Title: 2-Oxo-1-pyrrolidinepropionic acid

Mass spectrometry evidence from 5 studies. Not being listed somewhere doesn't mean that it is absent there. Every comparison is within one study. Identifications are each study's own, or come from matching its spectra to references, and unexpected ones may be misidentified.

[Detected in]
* urine (Homo sapiens)	2 studies
* feces (Homo sapiens)	1 study
* blood plasma (Rattus norvegicus)	1 study
* feces (microbial community with Homo sapiens)	1 study

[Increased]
* urine of healthy omnivorous adult women; 4-day vegetarian diet vs habitual omnivorous diet: 2.1-fold (n=35)